# At5g10050 (At5g10050), Arabidopsis thaliana [AT5G10050]

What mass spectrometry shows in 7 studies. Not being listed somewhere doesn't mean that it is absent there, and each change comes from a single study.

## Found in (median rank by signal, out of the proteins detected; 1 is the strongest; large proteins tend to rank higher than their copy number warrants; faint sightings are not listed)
whole plant: #2600 of 10000 (1 study)
root: #4800 of 7800 (2 studies, 4600 to 4900)
seed: #5100 of 7800 (1 study)

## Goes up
nitrogen starvation vs control with nitrogen, in atg7 knockout, in Arabidopsis thaliana plants: quantified only in atg7 N starvation (n=4)
nitrogen starvation vs control with nitrogen, in atg8 nine-gene mutant, in Arabidopsis thaliana plants: 1.6x (n=4)

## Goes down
nitrogen starvation vs control with nitrogen, in atg5 knockout, in Arabidopsis thaliana plants: 1.9x (n=4)

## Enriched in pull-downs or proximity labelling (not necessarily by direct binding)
CASP1-TurboID vs plasma membrane TurboID (SYP122), in streptavidin pull-downs from roots of Arabidopsis thaliana seedlings fed biotin: quantified only in CASP1-TurboID (n=3)

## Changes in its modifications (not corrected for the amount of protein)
K241 ubiquitination (K-ε-GG) (AT5G10050): dexamethasone (10 µM, 6 h, VND7 induction) vs mock, in VND7-VP16-GR line, in 10-day-old Arabidopsis thaliana seedlings: quantified only in VND7 DEX (n=4)